LMF1 – Lipase maturation factor, Cavia porcellus

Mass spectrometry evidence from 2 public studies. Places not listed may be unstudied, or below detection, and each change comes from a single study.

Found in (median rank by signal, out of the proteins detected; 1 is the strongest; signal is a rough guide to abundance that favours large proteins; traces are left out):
* sclera  #3800 of 6100 (1 study)
* retina  #4200 of 6600 (1 study)

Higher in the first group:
* aortic constriction plus isoproterenol heart failure vs sham control — left ventricle free wall of guinea pig hearts — 1.4-fold (n=4)